# NADH dehydrogenase [ubiquinone] 1 beta subcomplex subunit 5, mitochondrial (NDUFB5) in Equus caballus

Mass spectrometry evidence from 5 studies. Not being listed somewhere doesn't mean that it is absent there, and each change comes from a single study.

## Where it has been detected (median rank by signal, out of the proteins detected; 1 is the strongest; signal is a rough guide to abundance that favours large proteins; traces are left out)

* right ventricle: rank 320 of 4600 (1 study)
* left ventricle: rank 380 of 3600 (2 studies, 260 to 500)
* right atrium: rank 440 of 3900 (2 studies, 370 to 500)
* left atrium: rank 390 of 3100 (3 studies, 260 to 540)
* superficial digital flexor tendon: rank 1800 of 4600 (1 study)
* deep digital flexor tendon: rank 2100 of 3900 (1 study)
* common digital extensor tendon: rank 2100 of 3800 (1 study)
* myofibroblasts: rank 2200 of 3200 (1 study)